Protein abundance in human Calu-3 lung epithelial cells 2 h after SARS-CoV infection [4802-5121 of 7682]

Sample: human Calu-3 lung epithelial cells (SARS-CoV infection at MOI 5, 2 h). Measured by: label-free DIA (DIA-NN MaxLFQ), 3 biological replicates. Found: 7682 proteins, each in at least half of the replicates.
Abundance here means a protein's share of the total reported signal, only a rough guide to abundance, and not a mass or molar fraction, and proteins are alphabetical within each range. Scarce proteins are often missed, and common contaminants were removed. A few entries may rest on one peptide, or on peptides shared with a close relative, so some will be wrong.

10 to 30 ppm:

| gene name | accession | protein |
| --- | --- | --- |
| ABCB10 | Q9NRK6 | ATP-binding cassette sub-family B member 10, mitochondrial |
| ACTR1B | P42025 | Beta-centractin |
| ADAM15 | Q13444 | Disintegrin and metalloproteinase domain-containing protein 15 |
| ADHFE1 | Q8IWW8 | Hydroxyacid-oxoacid transhydrogenase, mitochondrial |
| AGMAT | Q9BSE5 | Guanidino acid hydrolase, mitochondrial |
| AGO3 | Q9H9G7 | Protein argonaute-3 |
| ANAPC1 | Q9H1A4 | Anaphase-promoting complex subunit 1 |
| ANAPC2 | Q9UJX6 | Anaphase-promoting complex subunit 2 |
| ANAPC4 | Q9UJX5 | Anaphase-promoting complex subunit 4 |
| ANKMY2 | Q8IV38 | Ankyrin repeat and MYND domain-containing protein 2 |
| ARHGEF18 | Q6ZSZ5 | Rho guanine nucleotide exchange factor 18 |
| ARHGEF7 | Q14155 | Rho guanine nucleotide exchange factor 7 |
| ATAD2 | Q6PL18 | ATPase family AAA domain-containing protein 2 |
| ATE1 | O95260 | Arginyl-tRNA--protein transferase 1 |
| ATG101 | Q9BSB4 | Autophagy-related protein 101 |
| BACH1 | O14867 | Transcription regulator protein BACH1 |
| BAK1 | Q16611 | Bcl-2 homologous antagonist/killer |
| BCAS1 | O75363 | Breast carcinoma-amplified sequence 1 |
| BMP2K | Q9NSY1 | BMP-2-inducible protein kinase |
| BOD1L1 | Q8NFC6 | Biorientation of chromosomes in cell division protein 1-like 1 |
| BORCS5 | Q969J3 | BLOC-1-related complex subunit 5 |
| BPHL | Q86WA6 | Serine hydrolase BPHL |
| BRAP | Q7Z569 | BRCA1-associated protein |
| BRD8 | Q9H0E9 | Bromodomain-containing protein 8 |
| BUD13 | Q9BRD0 | BUD13 homolog |
| C12orf71 | A8MTZ7 | Uncharacterized protein C12orf71 |
| C18orf32 | Q8TCD1 | UPF0729 protein C18orf32 |
| C1orf226 | A1L170 | Uncharacterized protein C1orf226 |
| C1orf50 | Q9BV19 | Uncharacterized protein C1orf50 |
| C5orf22 | Q49AR2 | UPF0489 protein C5orf22 |
| C6orf47 | O95873 | Uncharacterized protein C6orf47 |
| C9orf78 | Q9NZ63 | Splicing factor C9orf78 |
| CACUL1 | Q86Y37 | CDK2-associated and cullin domain-containing protein 1 |
| CALD1 | Q05682 | Caldesmon |
| CAMSAP2 | Q08AD1 | Calmodulin-regulated spectrin-associated protein 2 |
| CARNMT1 | Q8N4J0 | Carnosine N-methyltransferase |
| CAV1 | Q03135 | Caveolin-1 |
| CBX6 | O95503 | Chromobox protein homolog 6 |
| CCNH | P51946 | Cyclin-H |
| CCPG1 | Q9ULG6 | Cell cycle progression protein 1 |
| CD68 | P34810 | Macrosialin |
| CDC16 | Q13042 | Cell division cycle protein 16 homolog |
| CDC42EP1 | Q00587 | Cdc42 effector protein 1 |
| CDK13 | Q14004 | Cyclin-dependent kinase 13 |
| CEP170B | Q9Y4F5 | Centrosomal protein of 170 kDa protein B |
| CHD3 | Q12873 | Chromodomain-helicase-DNA-binding protein 3 |
| CHEK2 | O96017 | Serine/threonine-protein kinase Chk2 |
| CLCN3 | P51790 | H(+)/Cl(-) exchange transporter 3 |
| CLDN23 | Q96B33 | Claudin-23 |
| CNGB1 | Q14028 | Cyclic nucleotide-gated channel beta-1 |
| CNNM4 | Q6P4Q7 | Metal transporter CNNM4 |
| CNOT6L | Q96LI5 | CCR4-NOT transcription complex subunit 6-like |
| COMMD4 | Q9H0A8 | COMM domain-containing protein 4 |
| COMMD7 | Q86VX2 | COMM domain-containing protein 7 |
| COMTD1 | Q86VU5 | Catechol O-methyltransferase domain-containing protein 1 |
| CRAT | P43155 | Carnitine O-acetyltransferase |
| CRYM | Q14894 | Ketimine reductase mu-crystallin |
| CRYZL1 | O95825 | Quinone oxidoreductase-like protein 1 |
| CYB5R4 | Q7L1T6 | Cytochrome b5 reductase 4 |
| DAP | P51397 | Death-associated protein 1 |
| DAPP1 | Q9UN19 | Dual adapter for phosphotyrosine and 3-phosphotyrosine and 3-phosphoinositide |
| DDHD2 | O94830 | Triacylglycerol hydrolase DDHD2 |
| DDX31 | Q9H8H2 | ATP-dependent DNA helicase DDX31 |
| DDX51 | Q8N8A6 | ATP-dependent RNA helicase DDX51 |
| DHPS | P49366 | Deoxyhypusine synthase |
| DHX33 | Q9H6R0 | ATP-dependent RNA helicase DHX33 |
| DHX35 | Q9H5Z1 | Probable ATP-dependent RNA helicase DHX35 |
| DNTTIP1 | Q9H147 | Deoxynucleotidyltransferase terminal-interacting protein 1 |
| DPP7 | Q9UHL4 | Dipeptidyl peptidase 2 |
| DUS2 | Q9NX74 | tRNA-dihydrouridine(20) synthase [NAD(P)+]-like |
| DVL3 | Q92997 | Segment polarity protein dishevelled homolog DVL-3 |
| EIF4ENIF1 | Q9NRA8 | Eukaryotic translation initiation factor 4E transporter |
| ELOVL1 | Q9BW60 | Very long chain fatty acid elongase 1 |
| ELP2 | Q6IA86 | Elongator complex protein 2 |
| ENOSF1 | Q7L5Y1 | Mitochondrial enolase superfamily member 1 |
| ENPP4 | Q9Y6X5 | Bis(5'-adenosyl)-triphosphatase ENPP4 |
| ENY2 | Q9NPA8 | Transcription and mRNA export factor ENY2 |
| ERCC4 | Q92889 | DNA repair endonuclease XPF |
| ERCC6L | Q2NKX8 | DNA excision repair protein ERCC-6-like |
| ERO1B | Q86YB8 | ERO1-like protein beta |
| EXD2 | Q9NVH0 | Exonuclease 3'-5' domain-containing protein 2 |
| FAIM | Q9NVQ4 | Fas apoptotic inhibitory molecule 1 |
| FAM241B | Q96D05 | Protein FAM241B |
| FAM3A | P98173 | Protein FAM3A |
| FCGRT | P55899 | IgG receptor FcRn large subunit p51 |
| FGD6 | Q6ZV73 | FYVE, RhoGEF and PH domain-containing protein 6 |
| FHIP2B | Q86V87 | FHF complex subunit HOOK-interacting protein 2B |
| FIBP | O43427 | Acidic fibroblast growth factor intracellular-binding protein |
| FOSL1 | P15407 | Fos-related antigen 1 |
| FOXO3 | O43524 | Forkhead box protein O3 |
| FOXP1 | Q9H334 | Forkhead box protein P1 |
| FRK | P42685 | Tyrosine-protein kinase FRK |
| FUNDC2 | Q9BWH2 | FUN14 domain-containing protein 2 |
| GCAT | O75600 | 2-amino-3-ketobutyrate coenzyme A ligase, mitochondrial |
| GDF9 | O60383 | Growth/differentiation factor 9 |
| GDPD4 | Q6W3E5 | Glycerophosphodiester phosphodiesterase domain-containing protein 4 |
| GEMIN8 | Q9NWZ8 | Gem-associated protein 8 |
| GGA2 | Q9UJY4 | ADP-ribosylation factor-binding protein GGA2 |
| GGA3 | Q9NZ52 | ADP-ribosylation factor-binding protein GGA3 |
| GGNBP2 | Q9H3C7 | Gametogenetin-binding protein 2 |
| GK5 | Q6ZS86 | Glycerol kinase 5 |
| GLA | P06280 | Alpha-galactosidase A |
| GLE1 | Q53GS7 | mRNA export factor GLE1 |
| GNB3 | P16520 | Guanine nucleotide-binding protein G(I)/G(S)/G(T) subunit beta-3 |
| GNPDA2 | Q8TDQ7 | Glucosamine-6-phosphate deaminase 2 |
| GORASP1 | Q9BQQ3 | Golgi reassembly-stacking protein 1 |
| GPN1 | Q9HCN4 | GPN-loop GTPase 1 |
| GPRC5C | Q9NQ84 | G-protein coupled receptor family C group 5 member C |
| GSTCD | Q8NEC7 | Glutathione S-transferase C-terminal domain-containing protein |
| HDDC2 | Q7Z4H3 | 5'-deoxynucleotidase HDDC2 |
| HLCS | P50747 | Biotin--protein ligase |
| HOMER1 | Q86YM7 | Homer protein homolog 1 |
| HPS3 | Q969F9 | BLOC-2 complex member HPS3 |
| HPS5 | Q9UPZ3 | BLOC-2 complex member HPS5 |
| IFI44L | Q53G44 | Interferon-induced protein 44-like |
| IFT81 | Q8WYA0 | Intraflagellar transport protein 81 homolog |
| IGF1R | P08069 | Insulin-like growth factor 1 receptor |
| INCENP | Q9NQS7 | Inner centromere protein |
| INTS13 | Q9NVM9 | Integrator complex subunit 13 |
| INTS5 | Q6P9B9 | Integrator complex subunit 5 |
| IRF6 | O14896 | Interferon regulatory factor 6 |
| JAG1 | P78504 | Protein jagged-1 |
| KBTBD2 | Q8IY47 | Kelch repeat and BTB domain-containing protein 2 |
| KCNN4 | O15554 | Intermediate conductance calcium-activated potassium channel protein 4 |
| KCTD14 | Q9BQ13 | BTB/POZ domain-containing protein KCTD14 |
| KDELR3 | O43731 | ER lumen protein-retaining receptor 3 |
| KDM5A | P29375 | Lysine-specific demethylase 5A |
| KIAA1191 | Q96A73 | Putative monooxygenase p33MONOX |
| KLC3 | Q6P597 | Kinesin light chain 3 |
| KLF5 | Q13887 | Krueppel-like factor 5 |
| L1CAM | P32004 | Neural cell adhesion molecule L1 |
| L3HYPDH | Q96EM0 | Trans-3-hydroxy-L-proline dehydratase |
| LARP6 | Q9BRS8 | La-related protein 6 |
| LENG1 | Q96BZ8 | Leukocyte receptor cluster member 1 |
| LEO1 | Q8WVC0 | RNA polymerase-associated protein LEO1 |
| LGALSL | Q3ZCW2 | Galectin-related protein |
| LPIN1 | Q14693 | Phosphatidate phosphatase LPIN1 |
| LRRC57 | Q8N9N7 | Leucine-rich repeat-containing protein 57 |
| LRRC8A | Q8IWT6 | Volume-regulated anion channel subunit LRRC8A |
| MALT1 | Q9UDY8 | Mucosa-associated lymphoid tissue lymphoma translocation protein 1 |
| MAN1A2 | O60476 | Mannosyl-oligosaccharide 1,2-alpha-mannosidase IB |
| MAN2B2 | Q9Y2E5 | Epididymis-specific alpha-mannosidase |
| MAPK8 | P45983 | Mitogen-activated protein kinase 8 |
| MBLAC2 | Q68D91 | Acyl-coenzyme A thioesterase MBLAC2 |
| MED23 | Q9ULK4 | Mediator of RNA polymerase II transcription subunit 23 |
| MELTF | P08582 | Melanotransferrin |
| MGAT1 | P26572 | Alpha-1,3-mannosyl-glycoprotein 2-beta-N-acetylglucosaminyltransferase |
| MICOS13 | Q5XKP0 | MICOS complex subunit MIC13 |
| MLYCD | O95822 | Malonyl-CoA decarboxylase, mitochondrial |
| MOB2 | Q70IA6 | MOB kinase activator 2 |
| MRPL30 | Q8TCC3 | Large ribosomal subunit protein uL30m |
| MYL9 | P24844 | Myosin regulatory light polypeptide 9 |
| N4BP1 | O75113 | NEDD4-binding protein 1 |
| NBAS | A2RRP1 | NBAS subunit of NRZ tethering complex |
| NBEA | Q8NFP9 | Neurobeachin |
| NBR1 | Q14596 | Next to BRCA1 gene 1 protein |
| NDFIP1 | Q9BT67 | NEDD4 family-interacting protein 1 |
| NECTIN4 | Q96NY8 | Nectin-4 |
| NF1 | P21359 | Neurofibromin |
| NFYA | P23511 | Nuclear transcription factor Y subunit alpha |
| NIPSNAP3A | Q9UFN0 | Protein NipSnap homolog 3A |
| NPNT | Q6UXI9 | Nephronectin |
| NSMCE2 | Q96MF7 | E3 SUMO-protein ligase NSE2 |
| NSUN5 | Q96P11 | 28S rRNA (cytosine-C(5))-methyltransferase |
| NUF2 | Q9BZD4 | Kinetochore protein Nuf2 |
| OAS1 | P00973 | 2'-5'-oligoadenylate synthase 1 |
| OPLAH | O14841 | 5-oxoprolinase |
| ORC3 | Q9UBD5 | Origin recognition complex subunit 3 |
| OTUD7B | Q6GQQ9 | OTU domain-containing protein 7B |
| OTULIN | Q96BN8 | Ubiquitin thioesterase otulin |
| P2RX4 | Q99571 | P2X purinoceptor 4 |
| PAFAH2 | Q99487 | Platelet-activating factor acetylhydrolase 2, cytoplasmic |
| PARP14 | Q460N5 | Protein mono-ADP-ribosyltransferase PARP14 |
| PAXIP1 | Q6ZW49 | PAX-interacting protein 1 |
| PCID2 | Q5JVF3 | PCI domain-containing protein 2 |
| PDPK1 | O15530 | 3-phosphoinositide-dependent protein kinase 1 |
| PEX13 | Q92968 | Peroxisomal membrane protein PEX13 |
| PGPEP1 | Q9NXJ5 | Pyroglutamyl-peptidase 1 |
| PHC3 | Q8NDX5 | Polyhomeotic-like protein 3 |
| PHF1 | O43189 | PHD finger protein 1 |
| PHF23 | Q9BUL5 | PHD finger protein 23 |
| PHF8 | Q9UPP1 | Histone lysine demethylase PHF8 |
| PHPT1 | Q9NRX4 | 14 kDa phosphohistidine phosphatase |
| PHYHIP | Q92561 | Phytanoyl-CoA hydroxylase-interacting protein |
| PI4K2A | Q9BTU6 | Phosphatidylinositol 4-kinase type 2-alpha |
| PIGBOS1 | A0A0B4J2F0 | Protein PIGBOS1 |
| PINX1 | Q96BK5 | PIN2/TERF1-interacting telomerase inhibitor 1 |
| PJA2 | O43164 | E3 ubiquitin-protein ligase Praja-2 |
| PKD2 | Q13563 | Polycystin-2 |
| PLAT | P00750 | Tissue-type plasminogen activator |
| PMS2 | P54278 | Mismatch repair endonuclease PMS2 |
| POLD3 | Q15054 | DNA polymerase delta subunit 3 |
| POLG | P54098 | DNA polymerase subunit gamma-1 |
| PPFIBP1 | Q86W92 | Liprin-beta-1 |
| PPM1F | P49593 | Protein phosphatase 1F |
| PPM1L | Q5SGD2 | Protein phosphatase 1L |
| PPP3CB | P16298 | Serine/threonine-protein phosphatase 2B catalytic subunit beta isoform |
| PRAG1 | Q86YV5 | Inactive tyrosine-protein kinase PRAG1 |
| PRKACB | P22694 | cAMP-dependent protein kinase catalytic subunit beta |
| PSMG3 | Q9BT73 | Proteasome assembly chaperone 3 |
| PTPN9 | P43378 | Tyrosine-protein phosphatase non-receptor type 9 |
| PTPRE | P23469 | Receptor-type tyrosine-protein phosphatase epsilon |
| PTPRH | Q9HD43 | Receptor-type tyrosine-protein phosphatase H |
| PTRH1 | Q86Y79 | Peptidyl-tRNA hydrolase |
| PYGO2 | Q9BRQ0 | Pygopus homolog 2 |
| R3HCC1 | Q9Y3T6 | R3H and coiled-coil domain-containing protein 1 |
| RAB24 | Q969Q5 | Ras-related protein Rab-24 |
| RAB29 | O14966 | Ras-related protein Rab-7L1 |
| RAB34 | Q9BZG1 | Ras-related protein Rab-34 |
| RAB3IP | Q96QF0 | Rab-3A-interacting protein |
| RAB4B | P61018 | Ras-related protein Rab-4B |
| RABEP1 | Q15276 | Rab GTPase-binding effector protein 1 |
| RABGAP1L | Q5R372 | Rab GTPase-activating protein 1-like |
| RACGAP1 | Q9H0H5 | Rac GTPase-activating protein 1 |
| RALGAPA2 | Q2PPJ7 | Ral GTPase-activating protein subunit alpha-2 |
| RALGPS2 | Q86X27 | Ras-specific guanine nucleotide-releasing factor RalGPS2 |
| RANBP9 | Q96S59 | Ran-binding protein 9 |
| RAP1GAP | P47736 | Rap1 GTPase-activating protein 1 |
| RASAL2 | Q9UJF2 | Ras GTPase-activating protein nGAP |
| RBM26 | Q5T8P6 | RNA-binding protein 26 |
| RBM6 | P78332 | RNA-binding protein 6 |
| RELB | Q01201 | Transcription factor RelB |
| REPS1 | Q96D71 | RalBP1-associated Eps domain-containing protein 1 |
| RETREG2 | Q8NC44 | Reticulophagy regulator 2 |
| RGL2 | O15211 | Ral guanine nucleotide dissociation stimulator-like 2 |
| RHBDD1 | Q8TEB9 | Rhomboid-related protein 4 |
| RMC1 | Q96DM3 | Regulator of MON1-CCZ1 complex |
| RMND1 | Q9NWS8 | Required for meiotic nuclear division protein 1 homolog |
| RNASEH2A | O75792 | Ribonuclease H2 subunit A |
| RNASEH2C | Q8TDP1 | Ribonuclease H2 subunit C |
| RNF25 | Q96BH1 | E3 ubiquitin-protein ligase RNF25 |
| ROPN1L | Q96C74 | Ropporin-1-like protein |
| RPAP1 | Q9BWH6 | RNA polymerase II-associated protein 1 |
| RPS6KA4 | O75676 | Ribosomal protein S6 kinase alpha-4 |
| RREB1 | Q92766 | Ras-responsive element-binding protein 1 |
| RUNX1 | Q01196 | Runt-related transcription factor 1 |
| SBF1 | O95248 | Myotubularin-related protein 5 |
| SCRN3 | Q0VDG4 | Secernin-3 |
| SEC24D | O94855 | Protein transport protein Sec24D |
| SEL1L3 | Q68CR1 | Protein sel-1 homolog 3 |
| SELENOI | Q9C0D9 | Ethanolaminephosphotransferase 1 |
| SELENOO | Q9BVL4 | Protein adenylyltransferase SelO, mitochondrial |
| SETD1A | O15047 | Histone-lysine N-methyltransferase SETD1A |
| SGF29 | Q96ES7 | SAGA-associated factor 29 |
| SGPP2 | Q8IWX5 | Sphingosine-1-phosphate phosphatase 2 |
| SGSH | P51688 | N-sulphoglucosamine sulphohydrolase |
| SH2D3A | Q9BRG2 | SH2 domain-containing protein 3A |
| SH3YL1 | Q96HL8 | SH3 domain-containing YSC84-like protein 1 |
| SHKBP1 | Q8TBC3 | SH3KBP1-binding protein 1 |
| SHROOM3 | Q8TF72 | Protein Shroom3 |
| SIGIRR | Q6IA17 | Single Ig IL-1-related receptor |
| SIPA1L3 | O60292 | Signal-induced proliferation-associated 1-like protein 3 |
| SLC12A4 | Q9UP95 | Solute carrier family 12 member 4 |
| SLC19A3 | Q9BZV2 | Thiamine transporter 2 |
| SLC27A4 | Q6P1M0 | Long-chain fatty acid transport protein 4 |
| SLC29A1 | Q99808 | Equilibrative nucleoside transporter 1 |
| SLC35B1 | P78383 | Solute carrier family 35 member B1 |
| SLC44A1 | Q8WWI5 | Choline transporter-like protein 1 |
| SMAD4 | Q13485 | Mothers against decapentaplegic homolog 4 |
| SMARCA1 | P28370 | SWI/SNF-related matrix-associated actin-dependent regulator of chromatin subfamily A member 1 |
| SMIM20 | Q8N5G0 | Small integral membrane protein 20 |
| SMYD3 | Q9H7B4 | Histone-lysine N-methyltransferase SMYD3 |
| SNIP1 | Q8TAD8 | Smad nuclear-interacting protein 1 |
| SP110 | Q9HB58 | Sp110 nuclear body protein |
| SPC24 | Q8NBT2 | Kinetochore protein Spc24 |
| SPC25 | Q9HBM1 | Kinetochore protein Spc25 |
| SPTBN2 | O15020 | Spectrin beta chain, non-erythrocytic 2 |
| SPTY2D1 | Q68D10 | Protein SPT2 homolog |
| SUOX | P51687 | Sulfite oxidase, mitochondrial |
| SVIP | Q8NHG7 | Small VCP/p97-interacting protein |
| TAF5L | O75529 | TAF5-like RNA polymerase II p300/CBP-associated factor-associated factor 65 kDa subunit 5L |
| TANC1 | Q9C0D5 | Protein TANC1 |
| TANK | Q92844 | TRAF family member-associated NF-kappa-B activator |
| TBC1D9 | Q6ZT07 | TBC1 domain family member 9 |
| THADA | Q6YHU6 | tRNA (32-2'-O)-methyltransferase regulator THADA |
| THTPA | Q9BU02 | Thiamine-triphosphatase |
| TIMMDC1 | Q9NPL8 | Complex I assembly factor TIMMDC1, mitochondrial |
| TMED8 | Q6PL24 | Protein TMED8 |
| TMEM177 | Q53S58 | Transmembrane protein 177 |
| TMEM192 | Q8IY95 | Transmembrane protein 192 |
| TMEM209 | Q96SK2 | Transmembrane protein 209 |
| TMEM223 | A0PJW6 | Transmembrane protein 223 |
| TMEM68 | Q96MH6 | DGAT1/2-independent enzyme synthesizing storage lipids |
| TMEM87A | Q8NBN3 | Transmembrane protein 87A |
| TNFAIP8 | O95379 | Tumor necrosis factor alpha-induced protein 8 |
| TNFRSF10A | O00220 | Tumor necrosis factor receptor superfamily member 10A |
| TOE1 | Q96GM8 | Target of EGR1 protein 1 |
| TPRN | Q4KMQ1 | Taperin |
| TRAPPC9 | Q96Q05 | Trafficking protein particle complex subunit 9 |
| TRIM2 | Q9C040 | Tripartite motif-containing protein 2 |
| TRIM5 | Q9C035 | Tripartite motif-containing protein 5 |
| TRMT11 | Q7Z4G4 | tRNA (guanine(10)-N(2))-methyltransferase TRMT11 |
| TSPAN31 | Q12999 | Tetraspanin-31 |
| TTC9 | Q92623 | Tetratricopeptide repeat protein 9A |
| TTI2 | Q6NXR4 | TELO2-interacting protein 2 |
| TUBB8 | Q3ZCM7 | Tubulin beta-8 chain |
| UBE2E3 | Q969T4 | Ubiquitin-conjugating enzyme E2 E3 |
| UBL7 | Q96S82 | Ubiquitin-like protein 7 |
| UBP1 | Q9NZI7 | Upstream-binding protein 1 |
| UBXN6 | Q9BZV1 | UBX domain-containing protein 6 |
| UIMC1 | Q96RL1 | BRCA1-A complex subunit RAP80 |
| UPF3B | Q9BZI7 | Regulator of nonsense transcripts 3B |
| UQCC4 | Q4G0I0 | Ubiquinol-cytochrome c reductase complex assembly factor 4 |
| URB1 | O60287 | Nucleolar pre-ribosomal-associated protein 1 |
| UVRAG | Q9P2Y5 | UV radiation resistance-associated gene protein |
| VRK2 | Q86Y07 | Serine/threonine-protein kinase VRK2 |
| VRK3 | Q8IV63 | Serine/threonine-protein kinase VRK3 |
| WDR54 | Q9H977 | WD repeat-containing protein 54 |
| WDSUB1 | Q8N9V3 | WD repeat, SAM and U-box domain-containing protein 1 |
| WFDC2 | Q14508 | WAP four-disulfide core domain protein 2 |
| WIPI1 | Q5MNZ9 | WD repeat domain phosphoinositide-interacting protein 1 |
| YPEL5 | P62699 | Protein yippee-like 5 |
| ZBTB8OS | Q8IWT0 | Protein archease |
| ZC3H7A | Q8IWR0 | Zinc finger CCCH domain-containing protein 7A |
| ZDHHC20 | Q5W0Z9 | Palmitoyltransferase ZDHHC20 |
| ZDHHC3 | Q9NYG2 | Palmitoyltransferase ZDHHC3 |
| ZFC3H1 | O60293 | Zinc finger C3H1 domain-containing protein |
| ZMYM3 | Q14202 | Zinc finger MYM-type protein 3 |
| ZNF346 | Q9UL40 | Zinc finger protein 346 |
| ZNF787 | Q6DD87 | Zinc finger protein 787 |